RHTO_00007 3-methylcrotonyl-CoA carboxylase beta subunit, Rhodotorula toruloides

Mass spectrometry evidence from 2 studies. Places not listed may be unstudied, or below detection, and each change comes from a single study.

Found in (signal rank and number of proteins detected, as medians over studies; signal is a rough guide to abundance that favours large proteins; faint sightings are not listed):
cultured cells	no. 1000 of 2600 (2 studies, 880 to 1200)

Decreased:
120 h stationary phase vs 48 h exponential phase — Rhodotorula toruloides cells grown on xylose in batch bioreactors — 1.8× (n=3)
168 h late stationary phase vs 48 h exponential phase — Rhodotorula toruloides cells grown on xylose in batch bioreactors — 1.6× (n=3)